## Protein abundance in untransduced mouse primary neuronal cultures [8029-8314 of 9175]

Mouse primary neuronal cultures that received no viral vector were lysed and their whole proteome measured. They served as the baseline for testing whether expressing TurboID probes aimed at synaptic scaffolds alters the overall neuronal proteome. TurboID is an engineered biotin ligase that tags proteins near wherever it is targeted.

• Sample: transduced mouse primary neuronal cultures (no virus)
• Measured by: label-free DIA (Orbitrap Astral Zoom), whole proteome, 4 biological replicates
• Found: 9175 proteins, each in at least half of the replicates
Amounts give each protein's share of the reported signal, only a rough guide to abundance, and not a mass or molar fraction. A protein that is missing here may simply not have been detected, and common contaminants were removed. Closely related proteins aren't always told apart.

• MAP kinase-activated protein kinase 2 (Mapkapk2) — 0.68 ppm
• Mediator of RNA polymerase II transcription subunit 30 (Med30) — 0.68 ppm
• B9 domain-containing protein 1 (B9d1) — 0.68 ppm
• Small conductance calcium-activated potassium channel protein 2 (Kcnn2) — 0.68 ppm
• Ribosomal oxygenase 2 (Riox2) — 0.68 ppm
• Protocadherin alpha-7 (Pcdha7) — 0.67 ppm
• Lysine-specific demethylase 3A (Kdm3a) — 0.67 ppm
• Protocadherin beta-18 (Pcdhb18) — 0.67 ppm
• Cystathionine beta-synthase (Cbs) — 0.67 ppm
• Little elongation complex subunit 2 (Ice2) — 0.67 ppm
• NF-kappa-B-activating protein (Nkap) — 0.67 ppm
• SUMO-interacting motif-containing protein 1 (Simc1) — 0.67 ppm
• Pcdhgb1 — 0.67 ppm
• Ras-related and estrogen-regulated growth inhibitor (Rerg) — 0.67 ppm
• TRIO and F-actin-binding protein (Triobp) — 0.67 ppm
• DNA polymerase zeta catalytic subunit (Rev3l) — 0.67 ppm
• Probable splicing factor YJU2B (Yju2b) — 0.67 ppm
• TM2 domain-containing protein 2 (Tm2d2) — 0.67 ppm
• Transmembrane ascorbate-dependent reductase CYB561 (Cyb561) — 0.66 ppm
• ATP synthase peripheral stalk subunit F6, mitochondrial (Atp5pf) — 0.66 ppm
• Cyclin-L2 (Ccnl2) — 0.66 ppm
• Rho GTPase-activating protein 28 (Arhgap28) — 0.66 ppm
• Protein FAM135B (Fam135b) — 0.66 ppm
• Fibronectin type 3 and ankyrin repeat domains 1 protein (Fank1) — 0.66 ppm
• Run domain Beclin-1-interacting and cysteine-rich domain-containing protein (Rubcn) — 0.66 ppm
• Serine/threonine-protein kinase RIO1 (Riok1) — 0.66 ppm
• Cyclin-dependent kinase 2 (Cdk2) — 0.66 ppm
• Methylosome subunit pICln (Clns1a) — 0.66 ppm
• Large ribosomal subunit protein mL54 (Mrpl54) — 0.65 ppm
• Zinc finger CCHC domain-containing protein 12 (Zcchc12) — 0.65 ppm
• Acad12 — 0.65 ppm
• Calcium uniporter regulatory subunit MCUb, mitochondrial (Mcub) — 0.65 ppm
• Sgsh — 0.65 ppm
• RING finger protein 24 (Rnf24) — 0.65 ppm
• Early growth response protein 3 (Egr3) — 0.65 ppm
• B9 domain-containing protein 2 (B9d2) — 0.65 ppm
• Methenyltetrahydrofolate synthase domain-containing protein (Mthfsd) — 0.65 ppm
• Ubiquitin-associated domain-containing protein 2 (Ubac2) — 0.64 ppm
• Voltage-gated potassium channel subunit beta-1 (Kcnab1) — 0.64 ppm
• Ferredoxin-2, mitochondrial (Fdx2) — 0.64 ppm
• Retinol dehydrogenase 12 (Rdh12) — 0.64 ppm
• Selenoprotein S (Selenos) — 0.64 ppm
• Phosphatidylinositol 3-kinase regulatory subunit gamma (Pik3r3) — 0.64 ppm
• Twinkle mtDNA helicase (Twnk) — 0.64 ppm
• Phosphoethanolamine/phosphocholine phosphatase (Phospho1) — 0.64 ppm
• Acyltransferase PGAP2 (Pgap2) — 0.64 ppm
• Synaptotagmin-like protein 5 (Sytl5) — 0.64 ppm
• Dhx37 — 0.63 ppm
• POU domain, class 3, transcription factor 2 (Pou3f2) — 0.63 ppm
• Chordin (Chrd) — 0.63 ppm
• DNA excision repair protein ERCC-6-like (Ercc6l) — 0.63 ppm
• Alpha-N-acetyl-neuraminyl-2,3-beta-galactosyl-1,3-N-acetyl-galactosaminide alpha-2,6-sialyltransferase (St6galnac4) — 0.63 ppm
• Protein phosphatase Mn(2+)-dependent 1K (Ppm1k) — 0.63 ppm
• 18S rRNA aminocarboxypropyltransferase (Tsr3) — 0.63 ppm
• snRNA-activating protein complex subunit 1 (Snapc1) — 0.63 ppm
• Sodium-dependent phosphate transporter 2 (Slc20a2) — 0.63 ppm
• Mannosyl-oligosaccharide 1,2-alpha-mannosidase IA (Man1a1) — 0.63 ppm
• Dual specificity protein kinase CLK4 (Clk4) — 0.63 ppm
• Prostaglandin E2 receptor EP3 subtype (Ptger3) — 0.63 ppm
• Zinc finger protein 260 (Znf260) — 0.63 ppm
• Pecanex-like protein 4 (Pcnx4) — 0.62 ppm
• Mitochondrial intermembrane space import and assembly protein 40 (Chchd4) — 0.62 ppm
• TERF1-interacting nuclear factor 2 (Tinf2) — 0.62 ppm
• Rho GDP-dissociation inhibitor 3 (Arhgdig) — 0.62 ppm
• Pleckstrin (Plek) — 0.62 ppm
• Ras and Rab interactor 1 (Rin1) — 0.62 ppm
• Ephrin type-A receptor 10 (Epha10) — 0.62 ppm
• 1-phosphatidylinositol 4,5-bisphosphate phosphodiesterase delta-3 (Plcd3) — 0.61 ppm
• Gamma-aminobutyric acid receptor subunit gamma-3 (Gabrg3) — 0.61 ppm
• TM2 domain-containing protein 3 (Tm2d3) — 0.61 ppm
• Pcsk6 — 0.61 ppm
• DNA-directed RNA polymerase, mitochondrial (Polrmt) — 0.61 ppm
• CUE domain-containing protein 1 (Cuedc1) — 0.61 ppm
• OTU domain-containing protein 5 (Otud5) — 0.61 ppm
• Integrin beta-1-binding protein 1 (Itgb1bp1) — 0.61 ppm
• Mas-related G-protein coupled receptor member E (Mrgpre) — 0.61 ppm
• Transmembrane and ubiquitin-like domain-containing protein 2 (Tmub2) — 0.61 ppm
• Enhancer of polycomb homolog 1 (Epc1) — 0.61 ppm
• Dcaf4 — 0.61 ppm
• Csl — 0.6 ppm
• G protein-coupled receptor 137C (Gpr137c) — 0.6 ppm
• Glutathione S-transferase C-terminal domain-containing protein (Gstcd) — 0.59 ppm
• Myoferlin (Myof) — 0.59 ppm
• 40S small subunit processome assembly factor 1 (Fsaf1) — 0.59 ppm
• Potassium channel subfamily T member 1 (Kcnt1) — 0.59 ppm
• Inactive tyrosine-protein kinase PEAK1 (Peak1) — 0.59 ppm
• Kctd18 — 0.59 ppm
• PR domain-containing protein 11 (Prdm11) — 0.59 ppm
• Zinc finger and BTB domain-containing protein 7A (Zbtb7a) — 0.58 ppm
• Recombining binding protein suppressor of hairless (Rbpj) — 0.58 ppm
• Inter-alpha-trypsin inhibitor heavy chain H5 (Itih5) — 0.58 ppm
• Succinate dehydrogenase assembly factor 2, mitochondrial (Sdhaf2) — 0.58 ppm
• Protein NATD1 (Natd1) — 0.58 ppm
• Cyclin-D1-binding protein 1 (Ccndbp1) — 0.58 ppm
• Zinc transporter ZIP13 (Slc39a13) — 0.58 ppm
• Solute carrier family 52, riboflavin transporter, member 2 (Slc52a2) — 0.58 ppm
• Zinc finger protein 60 (Zfp60) — 0.57 ppm
• Syndecan-3 (Sdc3) — 0.57 ppm
• Protein AF-9 (Mllt3) — 0.57 ppm
• BSD domain-containing protein 1 (Bsdc1) — 0.57 ppm
• Peroxisomal targeting signal 2 receptor (Pex7) — 0.57 ppm
• Alpha-L-iduronidase (Idua) — 0.57 ppm
• TM2 domain-containing protein 1 (Tm2d1) — 0.57 ppm
• F-box only protein 33 (Fbxo33) — 0.57 ppm
• Rho guanine nucleotide exchange factor 25 (Arhgef25) — 0.57 ppm
• Leucine-rich repeat and immunoglobulin-like domain-containing nogo receptor-interacting protein 2 (Lingo2) — 0.56 ppm
• Histone-lysine N-methyltransferase 2B (Kmt2b) — 0.56 ppm
• E3 ubiquitin-protein ligase TRIM8 (Trim8) — 0.56 ppm
• Periphilin-1 (Pphln1) — 0.56 ppm
• Cystine/glutamate transporter (Slc7a11) — 0.56 ppm
• Contactin-4 (Cntn4) — 0.56 ppm
• Adaptin ear-binding coat-associated protein 2 (Necap2) — 0.56 ppm
• Monocarboxylate transporter 4 (Slc16a3) — 0.56 ppm
• Protein FAM32A (Fam32a) — 0.55 ppm
• TLC domain-containing protein 1 (Tlcd1) — 0.55 ppm
• Ankyrin repeat domain-containing protein 16 (Ankrd16) — 0.55 ppm
• Retinaldehyde dehydrogenase 3 (Aldh1a3) — 0.55 ppm
• Gamma-tubulin complex component 5 (Tubgcp5) — 0.55 ppm
• Zinc finger protein 575 (Znf575) — 0.55 ppm
• Ribosyldihydronicotinamide dehydrogenase [quinone] (Nqo2) — 0.55 ppm
• Kelch-like protein 8 (Klhl8) — 0.55 ppm
• Dipeptidyl peptidase 1 (Ctsc) — 0.55 ppm
• Telomerase RNA component interacting RNase (Trir) — 0.54 ppm
• GPI alpha-1,4-mannosyltransferase I, stabilizing subunit (Pigx) — 0.54 ppm
• Borealin (Cdca8) — 0.54 ppm
• Calcium-activated potassium channel subunit beta-4 (Kcnmb4) — 0.54 ppm
• Prostaglandin reductase 1 (Ptgr1) — 0.54 ppm
• Myb-related transcription factor, partner of profilin (Mypop) — 0.54 ppm
• Rsbn1l — 0.54 ppm
• Kelch-like protein 24 (Klhl24) — 0.54 ppm
• Poly [ADP-ribose] polymerase 2 (Parp2) — 0.54 ppm
• cAMP-dependent protein kinase catalytic subunit PRKX (Prkx) — 0.54 ppm
• Vesicle-trafficking protein SEC22c (Sec22c) — 0.54 ppm
• Pleckstrin homology domain-containing family H member 3 (Plekhh3) — 0.54 ppm
• Tatdn2 — 0.54 ppm
• E3 ubiquitin-protein ligase RLIM (Rlim) — 0.54 ppm
• tRNA methyltransferase 10 homolog A (Trmt10a) — 0.54 ppm
• Sorting nexin-9 (Snx9) — 0.53 ppm
• Transgelin (Tagln) — 0.53 ppm
• Beta-1,4-galactosyltransferase 2 (B4galt2) — 0.53 ppm
• FYVE, RhoGEF and PH domain-containing protein 3 (Fgd3) — 0.53 ppm
• Disintegrin and metalloproteinase domain-containing protein 19 (Adam19) — 0.53 ppm
• Protein mono-ADP-ribosyltransferase PARP12 (Parp12) — 0.53 ppm
• Protein Mdm4 (Mdm4) — 0.53 ppm
• Protein POF1B (Pof1b) — 0.52 ppm
• BLOC-1-related complex subunit 8 (Borcs8) — 0.52 ppm
• Cln6 — 0.52 ppm
• Zinc finger protein 24 (Znf24) — 0.52 ppm
• Ataxin-7-like protein 3 (Atxn7l3) — 0.52 ppm
• ATPase SWSAP1 (Swsap1) — 0.52 ppm
• Zkscan16 — 0.52 ppm
• Uncharacterized protein ZSWIM9 (Zswim9) — 0.52 ppm
• NAD(P)H dehydrogenase [quinone] 1 (Nqo1) — 0.52 ppm
• Platelet-activating factor acetylhydrolase 2, cytoplasmic (Pafah2) — 0.52 ppm
• NHS-like protein 2 (Nhsl2) — 0.52 ppm
• GRB2-associated-binding protein 1 (Gab1) — 0.52 ppm
• Rho-related BTB domain-containing protein 3 (Rhobtb3) — 0.52 ppm
• Nsmce4a — 0.51 ppm
• Tubby-related protein 3 (Tulp3) — 0.51 ppm
• Fanconi anemia group I protein homolog (Fanci) — 0.51 ppm
• Protein O-mannosyl-transferase 1 (Pomt1) — 0.51 ppm
• Ap1ar — 0.51 ppm
• Tumor protein D53 (Tpd52l1) — 0.51 ppm
• Fibroblast growth factor 14 (Fgf14) — 0.51 ppm
• NEDD4-binding protein 2-like 1 (N4bp2l1) — 0.51 ppm
• ATP synthase subunit C lysine N-methyltransferase (Atpsckmt) — 0.5 ppm
• Laforin (Epm2a) — 0.5 ppm
• Ribosome biogenesis protein NSA2 homolog (Nsa2) — 0.5 ppm
• Nuclear receptor-interacting protein 1 (Nrip1) — 0.5 ppm
• Protein AF1q (Mllt11) — 0.5 ppm
• U11/U12 small nuclear ribonucleoprotein 35 kDa protein (Snrnp35) — 0.5 ppm
• Inhibitor of growth protein 1 (Ing1) — 0.5 ppm
• GON-4-like protein (Gon4l) — 0.5 ppm
• BPTF-associated chromatin complex component 1 (Bacc1) — 0.5 ppm
• Transmembrane and coiled-coil domain-containing protein 3 (Tmco3) — 0.5 ppm
• DNA repair protein complementing XP-A cells homolog (Xpa) — 0.5 ppm
• Follistatin (Fst) — 0.5 ppm
• Transcription factor Sp2 (Sp2) — 0.49 ppm
• Integrin alpha-4 (Itga4) — 0.49 ppm
• Inositol 1,4,5-trisphosphate receptor-interacting protein (Itprip) — 0.49 ppm
• COMM domain-containing protein 6 (Commd6) — 0.49 ppm
• Inositol 1,4,5-trisphosphate-gated calcium channel ITPR3 (Itpr3) — 0.49 ppm
• M-phase phosphoprotein 6 (Mphosph6) — 0.49 ppm
• Fatty acyl-CoA reductase 2 (Far2) — 0.49 ppm
• DNA excision repair protein ERCC-8 (Ercc8) — 0.49 ppm
• Zfp397 — 0.49 ppm
• Fucose mutarotase (Fuom) — 0.49 ppm
• Trans-1,2-dihydrobenzene-1,2-diol dehydrogenase (Dhdh) — 0.49 ppm
• Transcription initiation factor TFIID subunit 9 (Taf9) — 0.49 ppm
• Sodium-dependent multivitamin transporter (Slc5a6) — 0.49 ppm
• Zinc finger CCCH domain-containing protein 6 (Zc3h6) — 0.49 ppm
• ADP-ribosylation factor-like protein 13B (Arl13b) — 0.49 ppm
• N-alpha-acetyltransferase 60 (Naa60) — 0.49 ppm
• Centrosomal protein of 78 kDa (Cep78) — 0.48 ppm
• Chromodomain-helicase-DNA-binding protein 1 (Chd1) — 0.48 ppm
• DNA polymerase lambda (Poll) — 0.48 ppm
• Zinc finger CCHC domain-containing protein 14 (Zcchc14) — 0.48 ppm
• Membrane protein MLC1 (Mlc1) — 0.48 ppm
• Metallo-beta-lactamase domain-containing protein 1 (Mblac1) — 0.48 ppm
• E3 ubiquitin-protein ligase Topors (Topors) — 0.48 ppm
• Angiomotin (Amot) — 0.48 ppm
• Ankyrin repeat domain-containing protein 49 (Ankrd49) — 0.48 ppm
• Centromere protein H (Cenph) — 0.47 ppm
• DnaJ homolog subfamily C member 15 (Dnajc15) — 0.47 ppm
• 4-hydroxy-2-oxoglutarate aldolase, mitochondrial (Hoga1) — 0.47 ppm
• Outer dense fiber protein 2 (Odf2) — 0.47 ppm
• G patch domain-containing protein 4 (Gpatch4) — 0.47 ppm
• Progestin and adipoQ receptor family member 3 (Paqr3) — 0.47 ppm
• Klhl4 — 0.47 ppm
• JmjC domain-containing protein 8 (Jmjd8) — 0.47 ppm
• Single-pass membrane and coiled-coil domain-containing protein 3 (Smco3) — 0.47 ppm
• Protein ARK2N (Ark2n) — 0.46 ppm
• Dol-P-Man:Man(7)GlcNAc(2)-PP-Dol alpha-1,6-mannosyltransferase (Alg12) — 0.46 ppm
• Semaphorin-6C (Sema6c) — 0.46 ppm
• Pcdhb19 — 0.46 ppm
• Armadillo repeat-containing X-linked protein 5 (Armcx5) — 0.46 ppm
• Rho-associated protein kinase 1 (Rock1) — 0.46 ppm
• Small nuclear ribonucleoprotein-associated protein N (Snrpn) — 0.46 ppm
• Prothymosin alpha (Ptma) — 0.46 ppm
• Fermitin family homolog 3 (Fermt3) — 0.46 ppm
• Phosphatidate phosphatase LPIN1 (Lpin1) — 0.45 ppm
• Mideas — 0.45 ppm
• Threonine synthase-like 2 (Thnsl2) — 0.45 ppm
• WD repeat domain phosphoinositide-interacting protein 1 (Wipi1) — 0.45 ppm
• Interferon-induced transmembrane protein 3 (Ifitm3) — 0.45 ppm
• Tor1aip2 — 0.45 ppm
• Solute carrier family 35 member F2 (Slc35f2) — 0.45 ppm
• Palmitoyltransferase ZDHHC14 (Zdhhc14) — 0.45 ppm
• Protein SLX4IP (Slx4ip) — 0.45 ppm
• Centromere protein U (Cenpu) — 0.45 ppm
• Syntaxin-binding protein 3 (Stxbp3) — 0.45 ppm
• Lymphokine-activated killer T-cell-originated protein kinase (Pbk) — 0.45 ppm
• Dachshund homolog 1 (Dach1) — 0.45 ppm
• Zinc finger protein 32 (Znf32) — 0.45 ppm
• Solute carrier family 41 member 2 (Slc41a2) — 0.45 ppm
• Cellular tumor antigen p53 (Tp53) — 0.44 ppm
• Polycystin-2 (Pkd2) — 0.44 ppm
• Methionine aminopeptidase 1D, mitochondrial (Metap1d) — 0.44 ppm
• RING finger protein 145 (Rnf145) — 0.44 ppm
• Atypical kinase COQ8A, mitochondrial (Coq8a) — 0.44 ppm
• Tsukushi (Tsku) — 0.44 ppm
• Formylglycine-generating enzyme (Sumf1) — 0.44 ppm
• Solute carrier family 12 member 4 (Slc12a4) — 0.44 ppm
• Origin recognition complex subunit 5 (Orc5) — 0.44 ppm
• Ubiquitin carboxyl-terminal hydrolase 36 (Usp36) — 0.44 ppm
• Abcc8 — 0.44 ppm
• Amyloid-beta A4 precursor protein-binding family A member 3 (Apba3) — 0.44 ppm
• Lysoplasmalogenase TMEM86A (Tmem86a) — 0.43 ppm
• E3 ubiquitin-protein ligase MARCHF8 (Marchf8) — 0.43 ppm
• Fibronectin type III domain-containing protein 10 (Fndc10) — 0.43 ppm
• Macrophage immunometabolism regulator (Macir) — 0.43 ppm
• Prps1l1 — 0.43 ppm
• Fibroblast growth factor receptor substrate 3 (Frs3) — 0.43 ppm
• NAD kinase (Nadk) — 0.42 ppm
• N-terminal EF-hand calcium-binding protein 3 (Necab3) — 0.42 ppm
• KAT8 regulatory NSL complex subunit 1 (Kansl1) — 0.42 ppm
• Carboxypeptidase M (Cpm) — 0.42 ppm
• Rho GTPase-activating protein 10 (Arhgap10) — 0.42 ppm
• Amyloid-beta A4 precursor protein-binding family B member 3 (Apbb3) — 0.42 ppm
• Probable helicase senataxin (Setx) — 0.42 ppm
• 6-phosphofructo-2-kinase/fructose-2,6-bisphosphatase 1 (Pfkfb1) — 0.42 ppm
• Voltage-dependent calcium channel gamma-5 subunit (Cacng5) — 0.42 ppm
• Nuclear receptor 2C2-associated protein (Nr2c2ap) — 0.42 ppm
• Torsin-3A (Tor3a) — 0.42 ppm
• Collagen alpha-1(XII) chain (Col12a1) — 0.42 ppm
• DNA topoisomerase I, mitochondrial (Top1mt) — 0.42 ppm
• Inhibitor of growth protein 2 (Ing2) — 0.41 ppm
• Trimeric intracellular cation channel type B (Tmem38b) — 0.41 ppm
• Transmembrane protein 107 (Tmem107) — 0.41 ppm
• Transcription termination factor 3, mitochondrial (Mterf3) — 0.41 ppm
• Tyrosine-protein kinase transmembrane receptor ROR2 (Ror2) — 0.41 ppm
• Calcium/manganese antiporter SLC30A10 (Slc30a10) — 0.41 ppm
• Voltage-gated delayed rectifier potassium channel KCNH1 (Kcnh1) — 0.41 ppm
• Leucine-rich repeat and WD repeat-containing protein 1 (LRWD1) — 0.41 ppm
• Interleukin-1 receptor-associated kinase 1 (Irak1) — 0.41 ppm
• Actin-binding protein IPP (Ipp) — 0.41 ppm
• L-seryl-tRNA(Sec) kinase (Pstk) — 0.41 ppm
• YY1-associated factor 2 (Yaf2) — 0.4 ppm
• Host cell factor 2 (Hcfc2) — 0.4 ppm
• Katanin p60 ATPase-containing subunit A1 (Katna1) — 0.4 ppm
• Glycerol-3-phosphate acyltransferase 3 (Gpat3) — 0.4 ppm
• Sentrin-specific protease 6 (Senp6) — 0.4 ppm
• DnaJ homolog subfamily C member 4 (Dnajc4) — 0.4 ppm
• Mastermind-like domain-containing protein 1 (Mamld1) — 0.4 ppm
• Protein mono-ADP-ribosyltransferase PARP3 (Parp3) — 0.4 ppm
• BLOC-1-related complex subunit 7 (Borcs7) — 0.4 ppm